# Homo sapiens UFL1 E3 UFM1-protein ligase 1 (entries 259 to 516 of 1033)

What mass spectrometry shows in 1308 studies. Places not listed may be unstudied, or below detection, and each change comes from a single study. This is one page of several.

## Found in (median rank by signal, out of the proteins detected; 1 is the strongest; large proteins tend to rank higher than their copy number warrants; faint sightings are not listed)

- adipose tissue mast cells; no. 900 of 3000 (1 study)
- luminal progenitor cells; no. 1300 of 5800 (1 study)
- Ishikawa cells; no. 1200 of 5400 (2 studies, 880 to 1500)
- cortical organoids; no. 1200 of 4900 (4 studies, 730 to 2100)
- cholangiocytes; no. 1400 of 7500 (1 study)
- THP-1 cells (Homo sapiens with Semliki Forest virus); no. 1200 of 4900 (1 study)
- lung microvascular endothelial cells; no. 1100 of 4600 (1 study)
- Caco-2 cells (Homo sapiens with Severe acute respiratory syndrome coronavirus 2); no. 1200 of 5100 (4 studies, 880 to 1800)
- MM.1S cells; no. 1200 of 5400 (7 studies, 350 to 1600)
- heart left ventricle; no. 1200 of 5500 (3 studies, 1100 to 1700)
- synovial fibroblasts; no. 1300 of 6000 (1 study)
- granulosa cells; no. 1100 of 4000 (4 studies, 510 to 1400)
- neural progenitor cells; no. 1400 of 7300 (3 studies, 1400 to 2200)
- Ewing sarcoma cells; no. 1400 of 7300 (1 study)
- KM12SM cells; no. 1400 of 6700 (1 study)
- Panc 10.05 cells; no. 1200 of 5500 (1 study)
- RPE1 cells; no. 1100 of 4600 (3 studies, 860 to 1600)
- OCI-AML2 cells; no. 1200 of 5200 (2 studies)
- ME-1 cells; no. 1300 of 5800 (1 study)
- HT-29 cells; no. 1500 of 8300 (4 studies, 1000 to 2600)
- MCF-7 cells; no. 1200 of 4800 (28 studies, middle half 790 to 1600)
- mesenchymal stem cells; no. 1200 of 4800 (4 studies, 730 to 1200)
- internal thoracic artery endothelial cells; no. 940 of 3000 (1 study)
- medulloblastoma tumor; no. 1600 of 8300 (1 study)
- 293T cells; no. 1300 of 5400 (2 studies, 940 to 1600)
- primary hepatocytes; no. 1300 of 5400 (2 studies, 1200 to 1300)
- COR-L24 cells; no. 1600 of 8500 (1 study)
- fibroblastic foci; no. 890 of 2700 (1 study)
- brain microvascular endothelial cells; no. 1200 of 4900 (5 studies, 1100 to 1700)
- prefrontal cortex; no. 1600 of 8500 (1 study)
- SW1990 cells; no. 1400 of 7000 (1 study)
- HFF cells infected with parasites (Toxoplasma gondii with Homo sapiens); no. 1100 of 4000 (1 study)
- adipose-derived stem cells; no. 960 of 3100 (1 study)
- esophagus; no. 910 of 2800 (6 studies, 370 to 1400)
- Huh7 cells; no. 1500 of 7300 (10 studies, middle half 980 to 1800)
- skin organoid epidermis; no. 1500 of 7100 (1 study)
- ML-2 cells; no. 1300 of 5800 (1 study)
- kidney; no. 1100 of 3900 (5 studies, 600 to 1400)
- CHLA-266 cells; no. 910 of 2700 (1 study)
- gingival crevicular fluid (Homo sapiens with microbial community); no. 870 of 2500 (1 study)
- A549 cells (Homo sapiens with Influenza A virus); no. 1500 of 7100 (4 studies, 710 to 2100)
- cardiac fibroblasts; no. 990 of 3200 (2 studies, 870 to 1100)
- PL-21 cells; no. 1300 of 5700 (1 study)
- bone marrow mesenchymal stromal cells; no. 1200 of 4800 (2 studies, 1100 to 1300)
- colon mucosa; no. 1100 of 3700 (4 studies, 1000 to 1100)
- T47D cells; no. 1100 of 4300 (8 studies, middle half 660 to 1400)
- Flp-In 293 cells; no. 1500 of 7700 (1 study)
- left atrium; no. 1300 of 5300 (1 study)
- HepAD38 cells; no. 1200 of 4400 (1 study)
- SiHa cells (Homo sapiens with Human papillomavirus type 16); no. 1100 of 3900 (1 study)
- MIA PaCa-2 cells; no. 1400 of 6100 (8 studies, middle half 1100 to 1600)
- SK-N-BE(2) cells; no. 1400 of 6600 (2 studies, 1200 to 1700)
- iPSC-derived cortical neurons; no. 1300 of 5500 (2 studies, 1100 to 1500)
- MOLT-4 cells; no. 1300 of 5600 (2 studies, 1100 to 1600)
- SD-1 cells; no. 1300 of 5700 (1 study)
- U251 cells; no. 1300 of 5400 (3 studies, 1200 to 1400)
- PNT1A cells; no. 1300 of 5300 (1 study)
- aortic endothelial cells; no. 1400 of 6100 (2 studies, 820 to 2000)
- gastric tumor tissue immune cells; no. 720 of 1600 (1 study)
- brainstem; no. 1100 of 4000 (1 study)
- small airway; no. 920 of 2600 (1 study)
- dermal lymphatic endothelial cells; no. 1200 of 4600 (1 study)
- THP-1 cells; no. 1200 of 4400 (19 studies, middle half 990 to 1400)
- monocytes (Homo sapiens with Zika virus); no. 960 of 2800 (1 study)
- thoracic aorta; no. 1500 of 6800 (1 study)
- MCF10A cells; no. 1400 of 6000 (8 studies, middle half 1200 to 2000)
- RPMI-8226 cells; no. 1400 of 6200 (2 studies, 1400 to 1500)
- HFE145 cells; no. 880 of 2400 (1 study)
- right atrium; no. 1300 of 5200 (2 studies, 1200 to 1500)
- colon; no. 1200 of 4300 (8 studies, middle half 1100 to 1500)
- bronchial epithelial cells (Homo sapiens with Severe acute respiratory syndrome-related coronavirus); no. 1300 of 5400 (1 study)
- SIG-M5 cells; no. 1400 of 5800 (1 study)
- Jurkat cells; no. 1500 of 6300 (16 studies, middle half 1100 to 1600)
- WaGa cells (Homo sapiens with Merkel cell polyomavirus); no. 1200 of 4200 (1 study)
- medulloblastoma; no. 1600 of 7700 (2 studies, 1500 to 1700)
- skin fibroblasts; no. 1100 of 3900 (8 studies, middle half 1000 to 1700)
- HL-60 cells; no. 1300 of 4800 (4 studies, 910 to 1800)
- T-REx-293 cells; no. 1500 of 7100 (2 studies, 1500 to 1600)
- A549 cells (Homo sapiens with Human adenovirus C serotype 5); no. 1400 of 5600 (1 study)
- RKO cells; no. 1300 of 5200 (9 studies, middle half 1200 to 1500)
- tumor pericytes; no. 1400 of 5600 (1 study)
- iPSC-derived microglia; no. 1300 of 4800 (4 studies, 490 to 1500)
- KM12C cells; no. 1500 of 6800 (1 study)
- adipocytes; no. 1100 of 3700 (2 studies, 870 to 1400)
- olfactory mucosa; no. 1100 of 3300 (1 study)
- ES-2 cells; no. 1300 of 4800 (1 study)
- AMO-1 cells; no. 1300 of 5300 (1 study)
- induced hepatocytes; no. 1400 of 5900 (1 study)
- H441 cells; no. 1600 of 7600 (3 studies, 1300 to 1700)
- colorectal tumor; no. 1200 of 4000 (5 studies, 1000 to 1600)
- bronchial epithelial cells (Homo sapiens with Severe acute respiratory syndrome coronavirus 2); no. 1400 of 5400 (1 study)
- monocyte-derived macrophages; no. 1200 of 3900 (10 studies, middle half 1000 to 1500)
- VL-17A cells; no. 1500 of 6100 (1 study)
- HAP1 cells; no. 1600 of 7100 (11 studies, middle half 1100 to 1800)
- C-28/I2 cells; no. 1200 of 3800 (1 study)
- MNT-1 cells; no. 1400 of 5800 (2 studies, 880 to 2000)
- RPTEC/TERT1 cells; no. 1200 of 4000 (1 study)
- skin mast cells; no. 1000 of 2900 (1 study)
- HPAC cells; no. 1500 of 6100 (1 study)
- LGG275 astrocytoma cells; no. 1400 of 5300 (1 study)
- Burkitt lymphoma tumor; no. 1300 of 4900 (1 study)
- meninges; no. 1100 of 3100 (1 study)
- H292 cells; no. 770 of 1700 (1 study)
- QBI-293 cells; no. 1600 of 7000 (1 study)
- melanoma; no. 1600 of 7300 (3 studies, 890 to 3300)
- microglia; no. 1600 of 7200 (1 study)
- placental villi (Homo sapiens with Zika virus); no. 1100 of 3200 (1 study)
- SK-OV-3 cells; no. 1300 of 4400 (4 studies, 830 to 1700)
- OE33 cells; no. 1300 of 4600 (2 studies, 1000 to 1600)
- leukemic stem/progenitor cells; no. 1700 of 7800 (1 study)
- colorectal adenoma; no. 1400 of 5200 (2 studies, 1300 to 1500)
- HepG2 cells; no. 1500 of 6000 (20 studies, middle half 1200 to 1700)
- DAOY cells; no. 1500 of 5900 (2 studies, 1200 to 1700)
- NCH82 cells; no. 980 of 2600 (1 study)
- Ramos cells; no. 1400 of 5500 (4 studies, 890 to 1900)
- olfactory neuroepithelial cells; no. 1100 of 2900 (1 study)
- umbilical vein endothelial cells; no. 1500 of 5600 (4 studies, 990 to 2200)
- retinal pigment epithelium; no. 1600 of 7100 (1 study)
- lung; no. 1200 of 4000 (8 studies, middle half 850 to 1300)
- pancreatic β-like cell spheroids; no. 950 of 2400 (1 study)
- KG-1 cells; no. 1500 of 6000 (1 study)
- MDA-MB-231-LM2 cells; no. 1500 of 5600 (1 study)
- A549 cells (Homo sapiens with Influenza B virus); no. 1400 of 5300 (1 study)
- HEK293 cells; no. 1500 of 6000 (44 studies, middle half 1200 to 1800)
- NB1 cells; no. 1800 of 8300 (2 studies, 1500 to 2100)
- Huh1 cells; no. 1500 of 5900 (2 studies, 950 to 2100)
- pancreatic cancer cells; no. 1600 of 6300 (3 studies, 1300 to 2300)
- white matter; no. 1200 of 3600 (3 studies, 580 to 1300)
- HEL92.1.7 cells; no. 1500 of 5800 (1 study)
- iPSC-derived myoblasts; no. 1500 of 5700 (1 study)
- OKF6/TERT1 cells; no. 1300 of 4100 (1 study)
- VCaP cells; no. 1600 of 6300 (2 studies, 1400 to 1800)
- myoblasts (Homo sapiens with Zika virus); no. 1100 of 3300 (1 study)
- pancreatic tumor; no. 1400 of 5100 (4 studies, 650 to 1700)
- 451Lu cells; no. 1300 of 4000 (1 study)
- embryonic stem cells; no. 1700 of 7200 (5 studies, 1000 to 2200)
- PC-3 cells; no. 1500 of 5200 (9 studies, middle half 1300 to 1800)
- hepatocyte spheroids; no. 1100 of 3200 (3 studies, 1000 to 1400)
- diffuse intrinsic pontine glioma cells; no. 1200 of 3300 (1 study)
- metastatic tumor; no. 920 of 2100 (1 study)
- SW620 cells; no. 1600 of 6500 (5 studies, 1300 to 2100)
- A-498 cells; no. 1500 of 5300 (2 studies, 780 to 2200)
- CD3+ T cells; no. 1100 of 3100 (1 study)
- induced neurons; no. 1700 of 6700 (4 studies, 500 to 1800)
- SK-N-BE(2) cells (Homo sapiens with Human alphaherpesvirus 3); no. 1500 of 5600 (1 study)
- SW48 cells; no. 1200 of 3400 (1 study)
- HaCaT cells; no. 1300 of 3900 (7 studies, 600 to 1400)
- induced pluripotent stem cells; no. 1800 of 7500 (16 studies, middle half 1400 to 2200)
- placenta; no. 920 of 2100 (2 studies, 690 to 1200)
- acute myeloid leukemia cells; no. 1300 of 4300 (1 study)
- naive B cells; no. 1200 of 3300 (2 studies)
- trigeminal ganglion; no. 980 of 2300 (1 study)
- double-positive cells; no. 1600 of 5800 (1 study)
- skin; no. 1200 of 3400 (9 studies, middle half 960 to 1400)
- anterior lens capsule; no. 1500 of 5500 (1 study)
- distal colon; no. 810 of 1600 (1 study)
- MV4-11 cells; no. 1600 of 6300 (6 studies, 1200 to 2100)
- N/TERT keratinocytes; no. 1400 of 4700 (1 study)
- cultured breast cell line; no. 1700 of 6900 (1 study)
- SH-SY5Y cells; no. 1800 of 7500 (13 studies, middle half 1400 to 2300)
- monocyte-derived mature dendritic cells (Homo sapiens with Human alphaherpesvirus 1); no. 1300 of 3900 (1 study)
- MM6 cells; no. 1600 of 5900 (1 study)
- skin-derived mast cells; no. 1300 of 4100 (1 study)
- 22Rv1 cells; no. 1500 of 5100 (8 studies, middle half 1200 to 2100)
- coronary artery smooth muscle cells; no. 1200 of 3600 (2 studies, 1200 to 1300)
- mature monocyte-derived dendritic cells; no. 1300 of 3800 (1 study)
- Patu-T cells; no. 1100 of 2800 (1 study)
- U2OS cells; no. 1600 of 5900 (16 studies, middle half 1300 to 1900)
- macrophages; no. 1300 of 3600 (2 studies, 1000 to 1500)
- podocytes; no. 1100 of 2700 (2 studies, 940 to 1200)
- epidermis; no. 990 of 2300 (3 studies, 880 to 1100)
- rectal cancer; no. 1300 of 4000 (1 study)
- HCC1937 cells; no. 1300 of 4100 (1 study)
- SCC61 cells; no. 1200 of 3300 (1 study)
- carotid atherosclerotic plaque; no. 1400 of 4400 (1 study)
- iPSC-derived cardiomyocytes; no. 1600 of 6100 (6 studies, 1200 to 2300)
- Mono-Mac-6 cells; no. 1600 of 6000 (1 study)
- KMS-34 cells; no. 1400 of 4700 (1 study)
- low-density neutrophils; no. 1200 of 3200 (1 study)
- epidermis of skin equivalent; no. 1300 of 3700 (1 study)
- gingival fibroblasts (Homo sapiens with Human alphaherpesvirus 1); no. 1500 of 5200 (1 study)
- iPS cells; no. 1300 of 3800 (4 studies, 1300 to 1500)
- Capan-2 cells; no. 1500 of 4900 (1 study)
- PLB-985 cells; no. 1600 of 5900 (1 study)
- liver endothelial cells; no. 1900 of 8400 (1 study)
- SCC13 cells; no. 1400 of 4400 (1 study)
- A431 cells; no. 1900 of 7900 (3 studies, 680 to 1900)
- cardiac endothelial cells; no. 1900 of 8400 (1 study)
- MDA-MB-415 cells; no. 1300 of 4000 (1 study)
- trophectoderm stem cells; no. 1200 of 3000 (1 study)
- placental villi; no. 1200 of 3200 (1 study)
- SNU-387 cells; no. 1700 of 6300 (2 studies, 1400 to 2000)
- vertebra bone marrow; no. 1600 of 5400 (1 study)
- OE19 cells; no. 1200 of 3200 (1 study)
- prostate cancer organoids; no. 1800 of 7100 (1 study)
- thymus; no. 1200 of 3100 (1 study)
- LX-2 cells; no. 1800 of 7300 (2 studies, 1400 to 2200)
- CD34+ bone marrow cells; no. 1400 of 4100 (1 study)
- SW480 cells; no. 1800 of 6900 (7 studies, 710 to 2200)
- Purkinje cells; no. 1200 of 3400 (1 study)
- myoblasts; no. 1100 of 2700 (2 studies)
- HFF-1 cells; no. 1500 of 4700 (4 studies, 850 to 1800)
- ReN-derived astrocytes; no. 1000 of 2300 (1 study)
- limbal epithelial stem cells; no. 1400 of 4100 (1 study)
- mitral valve; no. 1200 of 3000 (1 study)
- mobilized peripheral blood CD34+ cells; no. 2000 of 8300 (1 study)
- BE(2)-C cells; no. 1600 of 5400 (2 studies, 800 to 2400)
- neuroepithelial stem cells; no. 1200 of 3200 (1 study)
- dental pulp stem cells; no. 1400 of 4400 (1 study)
- proximal colon; no. 860 of 1600 (1 study)
- blood outgrowth endothelial cells; no. 2000 of 8300 (1 study)
- conventional CD4+ T cells; no. 1200 of 3000 (1 study)
- RH36 cells; no. 1400 of 4300 (1 study)
- meibomian gland carcinoma cells; no. 1300 of 3800 (1 study)
- epithelium overlying fibroblastic foci; no. 1100 of 2500 (1 study)
- blood platelets; no. 1200 of 3200 (3 studies, 810 to 1300)
- bone marrow leukemic blasts; no. 1000 of 2200 (1 study)
- lung airway cells; no. 850 of 1500 (1 study)
- HCT116 cells; no. 1600 of 5400 (31 studies, middle half 1400 to 1800)
- vertebra; no. 1700 of 5700 (1 study)
- NCI-H23 cells; no. 1700 of 6100 (2 studies, 1300 to 2200)
- regulatory T cells; no. 1200 of 3100 (1 study)
- subcutaneous adipose tissue; no. 1400 of 3900 (3 studies, 890 to 2100)
- HPAF-II cells; no. 1400 of 3800 (2 studies, 1100 to 1600)
- pelvis; no. 1600 of 5400 (1 study)
- KG-1a cells; no. 1700 of 6000 (1 study)
- HepaRG cells; no. 1000 of 2200 (3 studies, 920 to 1300)
- coronary artery endothelial cells; no. 1500 of 4700 (3 studies, 1200 to 1800)
- trophoblast stem cells; no. 1600 of 5200 (2 studies)
- head and neck squamous cell carcinoma tumor; no. 2100 of 9200 (1 study)
- MDA-MB-231 cells; no. 1600 of 5000 (28 studies, middle half 1200 to 2100)
- QH cells; no. 1300 of 3500 (1 study)
- AML cells; no. 1700 of 5800 (4 studies, 590 to 1900)
- MKN45 cells; no. 1100 of 2400 (1 study)
- HEK293T cells (Homo sapiens with Severe acute respiratory syndrome coronavirus 2); no. 1600 of 5200 (1 study)
- HBEC3-KT cells; no. 1500 of 4600 (1 study)
- dermis; no. 1100 of 2500 (2 studies, 1000 to 1200)
- glioma stem cells; no. 1900 of 7000 (3 studies, 990 to 2100)
- bronchial epithelial cells; no. 1400 of 3700 (3 studies, 1000 to 1800)
- T cells; no. 1400 of 3900 (6 studies, 780 to 1900)
- A549 cells; no. 1800 of 6400 (25 studies, middle half 1300 to 2200)
- hESC-derived organoids; no. 1900 of 7200 (1 study)
- gastric tumor tissue; no. 880 of 1500 (1 study)
- myotubes; no. 1100 of 2500 (3 studies, 1100 to 1600)
- ERα-CALUX cells; no. 1600 of 4700 (1 study)
- NCI-H1975 cells; no. 1700 of 5500 (2 studies, 1600 to 1800)
- DLD-1 cells; no. 1500 of 4200 (8 studies, middle half 1300 to 1700)
- H226 cells; no. 1300 of 3100 (1 study)
- HEK293 Flp-In cells; no. 2100 of 8400 (1 study)
- endothelial colony forming cells; no. 2100 of 8300 (1 study)
- iPSC-derived midbrain progenitor cells; no. 1900 of 6700 (1 study)
- OCI-AML5 cells; no. 1800 of 5900 (1 study)
- temporal cortex; no. 1600 of 4800 (2 studies, 1200 to 1900)
- neurons; no. 1700 of 5800 (1 study)
- B-ALL cells; no. 980 of 1800 (1 study)
- OV81.2 cells; no. 2000 of 7200 (1 study)
- terminal ileum; no. 900 of 1500 (1 study)
- maternal-fetal contact region; no. 800 of 1200 (1 study)